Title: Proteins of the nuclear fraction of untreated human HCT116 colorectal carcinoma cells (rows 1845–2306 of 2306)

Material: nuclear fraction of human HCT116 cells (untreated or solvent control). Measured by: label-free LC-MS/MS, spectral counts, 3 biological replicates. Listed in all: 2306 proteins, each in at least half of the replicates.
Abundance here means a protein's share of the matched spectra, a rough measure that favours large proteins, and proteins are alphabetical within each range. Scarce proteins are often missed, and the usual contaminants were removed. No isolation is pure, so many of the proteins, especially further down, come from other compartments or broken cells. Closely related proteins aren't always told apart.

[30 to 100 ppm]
  AAAS: annotated in: nucleus and nuclear pore complex
  ABCC1: annotated in: cell membrane and basolateral cell membrane
  ABT1: annotated in: nucleus and nucleolus
  ACAA1: annotated in: peroxisome
  ACADVL: annotated in: mitochondrion
  ACOT7: annotated in: cytoplasm and cytosol
  ACYP1
  ADD1: annotated in: cytoplasm and cytoskeleton
  ADH5: annotated in: cytoplasm
  ADSS2: annotated in: cytoplasm and mitochondrion
  AGO2: annotated in: cytoplasm and p-body
  AHSA1: annotated in: cytoplasm and cytosol
  AIP: annotated in: cytoplasm
  ANXA4: annotated in: zymogen granule membrane
  ANXA6: annotated in: cytoplasm and melanosome
  ANXA7
  AP1M1: annotated in: Golgi and cytoplasmic vesicle
  AP2S1: annotated in: cell membrane and membrane
  APOBEC3C: annotated in: nucleus and cytoplasm
  ARID1B: annotated in: nucleus
  ARID4B: annotated in: nucleus and cytoplasm
  ARIH1: annotated in: cytoplasm and nucleus
  ARMC8: annotated in: nucleus and cytoplasm
  ASF1B: annotated in: nucleus and cytoplasm
  ASNS
  ATP5MF: annotated in: mitochondrion
  ATP5PO: annotated in: mitochondrion
  ATP6V0D1: annotated in: membrane and lysosome
  ATR: annotated in: nucleus and chromosome
  ATXN2: annotated in: cytoplasm
  AURKA: annotated in: cytoplasm and cytoskeleton
  BAG5
  BBX: annotated in: nucleus
  BCL7C
  BID: annotated in: cytoplasm and mitochondrion
  BLVRB: annotated in: cytoplasm
  BOLA2: annotated in: cytoplasm and nucleus
  BOP1: annotated in: nucleus and nucleolus
  BRCC3: annotated in: nucleus and cytoplasm
  BRD1: annotated in: nucleus and chromosome
  BRD4: annotated in: nucleus and chromosome
  BRPF3: annotated in: nucleus
  C18orf21
  CAB39: annotated in: cytoplasm
  CAPG: annotated in: nucleus and cytoplasm
  CAPN2: annotated in: cytoplasm and cell membrane
  CBLL1: annotated in: nucleus and nucleoplasm
  CBX2: annotated in: nucleus and chromosome
  CBX4: annotated in: nucleus
  CC2D1A: annotated in: cytoplasm and nucleus
  CCDC124: annotated in: cytoplasm and cytoskeleton
  CCDC97: annotated in: nucleus
  CDC20: annotated in: cytoplasm and cytoskeleton
  CDC42: annotated in: cell membrane and cytoplasm
  CDCA5: annotated in: nucleus and chromosome
  CDCA7L: annotated in: cytoplasm and nucleus
  CENPB: annotated in: nucleus and chromosome
  CEP170B: annotated in: cytoplasm and cytoskeleton
  CETN2: annotated in: cytoplasm and cytoskeleton
  CHAMP1: annotated in: nucleus and chromosome
  CHCHD3: annotated in: mitochondrion and cytoplasm
  CHD7: annotated in: nucleus and nucleolus
  CHID1: annotated in: secreted and lysosome
  CHLSN: annotated in: secreted
  CHMP1A: annotated in: cytoplasm and endosome membrane
  CHP1: annotated in: nucleus and cytoplasm
  CKAP2: annotated in: cytoplasm and cytoskeleton
  CLIP2: annotated in: cytoplasm and cytoskeleton
  CLP1: annotated in: nucleus
  CLPP: annotated in: mitochondrion
  CLPX: annotated in: mitochondrion
  CLUH: annotated in: cytoplasm and cytoplasmic granule
  CNOT10: annotated in: cytoplasm and nucleus
  CNOT3: annotated in: cytoplasm and nucleus
  CNOT7: annotated in: nucleus and cytoplasm
  CSNK1D: annotated in: cytoplasm and nucleus
  CSRP2: annotated in: nucleus
  CSTB: annotated in: cytoplasm and nucleus
  CTSB: annotated in: lysosome and melanosome
  CTSD: annotated in: lysosome and melanosome
  CYRIB: annotated in: membrane and mitochondrion
  DAPK3: annotated in: nucleus and pml body
  DCUN1D5: annotated in: nucleus and cytoplasm
  DCXR: annotated in: membrane
  DGAT1: annotated in: endoplasmic reticulum
  DHX40
  DLG1: annotated in: cell membrane and basolateral cell membrane
  DNAJC10: annotated in: endoplasmic reticulum
  DNAJC3: annotated in: endoplasmic reticulum
  DNTTIP1: annotated in: nucleus
  DPM1: annotated in: endoplasmic reticulum
  DPYSL2: annotated in: cytoplasm and cytosol
  DSCC1: annotated in: nucleus
  DST: annotated in: cytoplasm and cytoskeleton
  DTX3L: annotated in: cytoplasm and nucleus
  ECH1: annotated in: mitochondrion and peroxisome
  ECI2: annotated in: mitochondrion and peroxisome
  ECT2: annotated in: nucleus and cytoplasm
  EEF1E1: annotated in: cytoplasm and cytosol
  EEFSEC: annotated in: cytoplasm and nucleus
  EHD4: annotated in: early endosome membrane and recycling endosome membrane
  EHMT2: annotated in: nucleus and chromosome
  EIF2B1: annotated in: cytoplasm and cytosol
  EIF2B2: annotated in: cytoplasm and cytosol
  EIF2B3: annotated in: cytoplasm and cytosol
  EIF2B5: annotated in: cytoplasm and cytosol
  ELMO3: annotated in: cytoplasm
  ELOA: annotated in: nucleus
  EMC3: annotated in: endoplasmic reticulum
  EML2: annotated in: cytoplasm and cytoskeleton
  EML4: annotated in: cytoplasm and cytoskeleton
  EPB41: annotated in: cytoplasm and cytoskeleton
  EPS8L2: annotated in: cytoplasm and cell projection
  ERC1: annotated in: cytoplasm and cytoskeleton
  ERLIN2: annotated in: endoplasmic reticulum
  ERO1A: annotated in: endoplasmic reticulum and Golgi
  ESPN: annotated in: cytoplasm and cytoskeleton
  ETFA: annotated in: mitochondrion
  ETFB: annotated in: mitochondrion
  FAF2: annotated in: cytoplasm and lipid droplet
  FAM133B
  FAM3C: annotated in: secreted and cytoplasmic vesicle
  FAR1: annotated in: peroxisome
  FMR1: annotated in: cytoplasm and cytoplasmic ribonucleoprotein granule
  FOXRED1: annotated in: mitochondrion
  FRG1: annotated in: nucleus and cajal body
  GDI1: annotated in: cytoplasm and Golgi
  GET4: annotated in: cytoplasm and cytosol
  GGCT
  GGH: annotated in: secreted and extracellular space
  GIPC1: annotated in: cytoplasm and membrane
  GLOD4: annotated in: mitochondrion
  GMFB
  GOLGA2: annotated in: Golgi and endoplasmic reticulum
  GOLGA3: annotated in: cytoplasm and Golgi
  GOLGB1: annotated in: Golgi
  GOT1: annotated in: cytoplasm
  GPC1: annotated in: cell membrane and endosome
  GPD2: annotated in: mitochondrion
  GPRC5A: annotated in: cell membrane and cytoplasmic vesicle membrane
  GRB2: annotated in: nucleus and cytoplasm
  GRB7: annotated in: cytoplasm and cell junction
  GRN: annotated in: secreted and lysosome
  GRPEL1: annotated in: mitochondrion
  GSK3A
  GSK3B: annotated in: cytoplasm and nucleus
  GSPT1
  GTF2B: annotated in: nucleus and chromosome
  GTF2H2C: annotated in: nucleus
  GTSF1: annotated in: cytoplasm
  HABP4: annotated in: nucleus and cytoplasm
  HAT1: annotated in: nucleus and mitochondrion
  HLA-C: annotated in: cell membrane and endoplasmic reticulum
  HMMR: annotated in: cell surface and cytoplasm
  HPCAL1: annotated in: membrane
  HPF1: annotated in: chromosome and nucleus
  HSD17B12: annotated in: endoplasmic reticulum
  IBTK: annotated in: cytoplasm and membrane
  IDE: annotated in: cytoplasm and cytosol
  IMP3: annotated in: nucleus and nucleolus
  IMUP: annotated in: nucleus
  INIP: annotated in: nucleus
  INO80: annotated in: cytoplasm and nucleus
  INO80E: annotated in: nucleus
  INTS12: annotated in: nucleus
  JMJD1C: annotated in: nucleus
  JPT2: annotated in: cytoplasm and nucleus
  KDM2A: annotated in: nucleus and nucleoplasm
  KDM3A: annotated in: cytoplasm and nucleus
  KDM3B: annotated in: nucleus
  LIN7C: annotated in: cell membrane and basolateral cell membrane
  LRCH4: annotated in: cell membrane
  LSM14A: annotated in: cytoplasm and p-body
  LSM14B: annotated in: cytoplasm and cytoplasmic ribonucleoprotein granule
  MACROH2A1: annotated in: nucleus and chromosome
  MAP7: annotated in: cytoplasm and perinuclear region
  MBD2: annotated in: nucleus and chromosome
  MBNL1: annotated in: nucleus and cytoplasm
  MCAT: annotated in: mitochondrion
  MCM3AP: annotated in: nucleus and nuclear pore complex
  MDH1: annotated in: cytoplasm and cytosol
  MDK: annotated in: secreted
  ME1: annotated in: cytoplasm
  MED18: annotated in: nucleus
  MED22: annotated in: nucleus
  MED28: annotated in: nucleus and cytoplasm
  MED9: annotated in: nucleus
  MEMO1
  MGST1: annotated in: endoplasmic reticulum and mitochondrion
  MIDEAS: annotated in: nucleus
  MISP: annotated in: cell junction and focal adhesion
  MIX23
  MKLN1: annotated in: cytoplasm and cytosol
  MLLT1: annotated in: nucleus
  MMGT1: annotated in: endoplasmic reticulum and Golgi
  MNAT1: annotated in: nucleus
  MRFAP1: annotated in: nucleus and cytoplasm
  MRPL10: annotated in: mitochondrion
  MRPL11: annotated in: mitochondrion
  MRPL15: annotated in: mitochondrion
  MRPS17: annotated in: mitochondrion
  MRPS18A: annotated in: mitochondrion
  MRPS18B: annotated in: mitochondrion
  MRPS23: annotated in: mitochondrion
  MRPS31: annotated in: mitochondrion
  MRPS35: annotated in: mitochondrion
  MSI1: annotated in: cytoplasm and nucleus
  MSL1: annotated in: nucleus and nucleoplasm
  MTA3: annotated in: nucleus and cytoplasm
  MTPAP: annotated in: cytoplasm and mitochondrion
  MYADM: annotated in: membrane
  MYO1C: annotated in: cytoplasm and nucleus
  NAA10: annotated in: cytoplasm and nucleus
  NABP2: annotated in: nucleus
  NARS1: annotated in: cytoplasm
  NBN: annotated in: nucleus and chromosome
  NCAPH2: annotated in: nucleus and chromosome
  NDUFA4: annotated in: mitochondrion
  NDUFA9: annotated in: mitochondrion
  NDUFB11: annotated in: mitochondrion
  NDUFB8: annotated in: mitochondrion
  NDUFB9: annotated in: mitochondrion
  NDUFC2: annotated in: mitochondrion
  NDUFS7: annotated in: mitochondrion
  NEDD1: annotated in: cytoplasm and cytoskeleton
  NELFCD: annotated in: nucleus
  NFRKB: annotated in: nucleus
  NFYA: annotated in: nucleus
  NFYC: annotated in: nucleus
  NGDN: annotated in: nucleus and nucleolus
  NHERF1: annotated in: cytoplasm and apical cell membrane
  NHERF2: annotated in: endomembrane system and nucleus
  NKTR: annotated in: cell membrane
  NOB1: annotated in: nucleus
  NOL12: annotated in: nucleus and nucleolus
  NOL7: annotated in: nucleus and nucleolus
  NOL8: annotated in: nucleus and nucleolus
  NR2F1: annotated in: nucleus
  NSMCE4A: annotated in: nucleus and chromosome
  NT5C2: annotated in: cytoplasm and cytosol
  NTMT1: annotated in: nucleus
  NTPCR
  NVL: annotated in: nucleus and nucleoplasm
  OTUB1: annotated in: cytoplasm
  OTUD4: annotated in: cytoplasm and nucleus
  OTUD6B
  OXA1L: annotated in: mitochondrion
  PACSIN3: annotated in: cytoplasm and cell membrane
  PAFAH1B1: annotated in: cytoplasm and cytoskeleton
  PAFAH1B3: annotated in: cytoplasm
  PAK2: annotated in: cytoplasm and nucleus
  PAPOLG: annotated in: nucleus
  PARP14: annotated in: nucleus and cytoplasm
  PARP2: annotated in: nucleus and chromosome
  PATZ1: annotated in: nucleus
  PCMT1: annotated in: cytoplasm and cytosol
  PDCD6: annotated in: endoplasmic reticulum and cytoplasmic vesicle
  PDRG1: annotated in: cytoplasm
  PEX14: annotated in: peroxisome
  PFDN5: annotated in: nucleus and cytoplasm
  PFDN6
  PGM1: annotated in: cytoplasm
  PGRMC1: annotated in: microsome membrane and smooth endoplasmic reticulum membrane
  PHF8: annotated in: nucleus and nucleolus
  PHLDB2: annotated in: cytoplasm and cell cortex
  PIGK: annotated in: endoplasmic reticulum
  PIN1: annotated in: nucleus and cytoplasm
  PIP4K2C: annotated in: endoplasmic reticulum and cytoplasm
  PITHD1: annotated in: cytoplasm
  PKP2: annotated in: nucleus and cell junction
  PNISR: annotated in: nucleus
  POGZ: annotated in: nucleus and chromosome
  POLA2: annotated in: nucleus
  POLR1H: annotated in: nucleus and nucleolus
  POLR2D: annotated in: nucleus
  POLR2G: annotated in: nucleus
  POLR2L: annotated in: nucleus and nucleolus
  POLR3E: annotated in: nucleus
  POLR3F: annotated in: nucleus
  POM121: annotated in: nucleus and nuclear pore complex
  POTEI
  PPFIBP1: annotated in: cytoplasm and cell cortex
  PPID: annotated in: cytoplasm and nucleus
  PPIL2: annotated in: nucleus
  PPM1D: annotated in: nucleus and cytoplasm
  PPP2R5D: annotated in: cytoplasm and nucleus
  PPP3CB: annotated in: cytoplasm
  PPP4R3B: annotated in: cytoplasm and cytoskeleton
  PRAG1: annotated in: cytoplasm and cell junction
  PRCC: annotated in: nucleus
  PRIM1
  PRPS2
  PRRC2B
  PTRH1
  PUS1: annotated in: mitochondrion and nucleus
  RAB14: annotated in: recycling endosome and early endosome membrane
  RAB1A: annotated in: Golgi and endoplasmic reticulum
  RAB7A: annotated in: cytoplasmic vesicle and phagosome membrane
  RAC2: annotated in: cytoplasm
  RAD23A: annotated in: nucleus
  RAI1: annotated in: cytoplasm and nucleus
  RAI14: annotated in: cytoplasm and cytoskeleton
  RANBP10: annotated in: cytoplasm and cytosol
  RBM5: annotated in: nucleus
  RBPJ: annotated in: nucleus and cytoplasm
  RGPD8
  RMND5A: annotated in: nucleus and nucleoplasm
  RNH1: annotated in: cytoplasm and nucleus
  ROCK2: annotated in: cytoplasm and cell membrane
  RPL35A: annotated in: cytoplasm
  RPS19BP1: annotated in: nucleus and nucleolus
  RPUSD3: annotated in: mitochondrion
  RRAS2: annotated in: cell membrane and Golgi
  RRM2: annotated in: cytoplasm and nucleus
  RSBN1: annotated in: nucleus
  RSBN1L: annotated in: nucleus
  RTN4: annotated in: endoplasmic reticulum and cell membrane
  S100A11: annotated in: cytoplasm and nucleus
  S100A8: annotated in: secreted and cytoplasm
  S100A9: annotated in: secreted and cytoplasm
  SAMD9: annotated in: cytoplasm
  SDHA: annotated in: mitochondrion
  SEC11A: annotated in: endoplasmic reticulum
  SEC22B: annotated in: endoplasmic reticulum and Golgi
  SEC23A: annotated in: cytoplasmic vesicle and copii-coated vesicle membrane
  SEC24B: annotated in: cytoplasmic vesicle and copii-coated vesicle membrane
  SEC61A1: annotated in: endoplasmic reticulum
  SEPTIN6: annotated in: cytoplasm and cytoskeleton
  SERPINE2: annotated in: secreted and extracellular space
  SETD2: annotated in: nucleus and chromosome
  SFXN1: annotated in: mitochondrion
  SGF29: annotated in: nucleus
  SH3BGRL3: annotated in: cytoplasm and cytosol
  SH3GL1: annotated in: cytoplasm and early endosome membrane
  SH3KBP1: annotated in: cytoplasm and cytoskeleton
  SHKBP1: annotated in: lysosome
  SLC25A12: annotated in: mitochondrion
  SLC25A13: annotated in: mitochondrion
  SLC25A22: annotated in: mitochondrion
  SLU7: annotated in: nucleus and cytoplasm
  SMARCA2: annotated in: nucleus
  SMC5: annotated in: nucleus and chromosome
  SMPD4: annotated in: endoplasmic reticulum and Golgi
  SMTN: annotated in: cytoplasm and cytoskeleton
  SMURF1: annotated in: cytoplasm and cell membrane
  SNTB2: annotated in: membrane and cytoplasmic vesicle
  SON: annotated in: nucleus
  SORD: annotated in: mitochondrion and cell projection
  SP1: annotated in: nucleus and cytoplasm
  SRPK2: annotated in: cytoplasm and nucleus
  SRSF8: annotated in: nucleus
  STEEP1: annotated in: cytoplasm and endoplasmic reticulum
  STUB1: annotated in: cytoplasm and nucleus
  SUN2: annotated in: nucleus and endosome membrane
  SURF2
  SYF2: annotated in: nucleus
  TADA3: annotated in: nucleus
  TAF4: annotated in: nucleus
  TAF5L: annotated in: nucleus
  TBL1Y: annotated in: nucleus
  TBRG4: annotated in: mitochondrion
  TECR: annotated in: endoplasmic reticulum
  TFAM: annotated in: mitochondrion
  TFCP2: annotated in: nucleus
  TFRC: annotated in: cell membrane and melanosome
  TIMM50: annotated in: mitochondrion and nucleus
  TIMM8B: annotated in: mitochondrion
  TLN1: annotated in: cell projection and ruffle membrane
  TM9SF3: annotated in: membrane
  TMCO1: annotated in: endoplasmic reticulum and Golgi
  TMEM11: annotated in: mitochondrion
  TMEM209: annotated in: membrane and nucleus
  TMEM50A: annotated in: membrane
  TMX1: annotated in: endoplasmic reticulum and mitochondrion
  TNPO3: annotated in: nucleus and cytoplasm
  TOP3A: annotated in: mitochondrion
  TRAM1: annotated in: endoplasmic reticulum
  TRIM27: annotated in: nucleus and cytoplasm
  TRIP13
  TRMT1: annotated in: mitochondrion and nucleus
  TSG101: annotated in: cytoplasm and early endosome membrane
  TTC19: annotated in: mitochondrion
  TUBB2A: annotated in: cytoplasm and cytoskeleton
  TWNK: annotated in: mitochondrion
  TXLNG: annotated in: nucleus and cytoplasm
  TXNDC12: annotated in: endoplasmic reticulum
  TXNDC5: annotated in: endoplasmic reticulum
  UBE2M
  UBE2O: annotated in: cytoplasm and nucleus
  UBE2S
  UBE3C
  UBLCP1: annotated in: nucleus
  UBXN7: annotated in: nucleus
  UPF3B: annotated in: nucleus and cytoplasm
  USP3: annotated in: nucleus and cytoplasm
  USP5: annotated in: cytoplasm and stress granule
  UTRN: annotated in: postsynaptic cell membrane and cytoplasm
  VAMP3: annotated in: early endosome membrane and recycling endosome membrane
  VAPB: annotated in: endoplasmic reticulum
  VBP1: annotated in: cytoplasm and nucleus
  VCPIP1: annotated in: nucleus and cytoplasm
  VPS18: annotated in: late endosome membrane and lysosome
  WDHD1: annotated in: nucleus and nucleoplasm
  WDR48: annotated in: nucleus and cytoplasm
  WDR70
  WDR76
  WIZ: annotated in: nucleus
  XRCC4: annotated in: nucleus and chromosome
  YAP1: annotated in: cytoplasm and nucleus
  YRDC: annotated in: cytoplasm and mitochondrion
  ZC3H7B: annotated in: nucleus
  ZCCHC9: annotated in: nucleus and nucleolus
  ZMYM3: annotated in: nucleus
  ZNF384: annotated in: nucleus
  ZNF592: annotated in: nucleus
  ZNF622: annotated in: cytoplasm and nucleus
  ZNF687: annotated in: cytoplasm and nucleus

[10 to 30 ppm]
  ACTN3
  ACTR8: annotated in: nucleus and chromosome
  AK1: annotated in: cytoplasm
  ALDH7A1: annotated in: cytoplasm and cytosol
  ATP6V1B2: annotated in: apical cell membrane and melanosome
  CDC40: annotated in: nucleus
  CEP131: annotated in: cytoplasm and cytoskeleton
  CNDP2: annotated in: cytoplasm
  CNOT2: annotated in: cytoplasm and nucleus
  DHX36: annotated in: nucleus and cytoplasm
  DYNC1LI1: annotated in: cytoplasm and chromosome
  EML3: annotated in: cytoplasm and cytoskeleton
  GIT1: annotated in: cytoplasm and synapse
  GNL3L: annotated in: nucleus and nucleolus
  GOSR1: annotated in: Golgi
  HADH: annotated in: mitochondrion
  IGF2R: annotated in: Golgi and endosome membrane
  KAT2A: annotated in: nucleus and chromosome
  LSG1: annotated in: cytoplasm and endoplasmic reticulum
  MAP7D3: annotated in: cytoplasm and cytoskeleton
  MMUT: annotated in: mitochondrion and cytoplasm
  NCAPG: annotated in: nucleus and cytoplasm
  NRDE2: annotated in: nucleus and nucleolus
  ORC6: annotated in: nucleus
  POLB: annotated in: nucleus and cytoplasm
  POLR2J: annotated in: nucleus
  PPP2R2A
  PQBP1: annotated in: nucleus and cytoplasmic granule
  PREP: annotated in: cytoplasm
  RNF214
  RPF1: annotated in: nucleus and nucleolus
  RRN3: annotated in: nucleus and nucleolus
  SAP130: annotated in: nucleus
  SDF2L1: annotated in: endoplasmic reticulum
  SHMT1: annotated in: cytoplasm
  SIPA1L3: annotated in: apical cell membrane
  SLC25A24: annotated in: mitochondrion
  SLC35E1: annotated in: membrane
  SMAP
  TANC1: annotated in: postsynaptic density
  TLK1: annotated in: nucleus
  TSN: annotated in: cytoplasm and nucleus
  YPEL5: annotated in: nucleus and cytoplasm
  ZC3H8: annotated in: nucleus
  ZMPSTE24: annotated in: endoplasmic reticulum and nucleus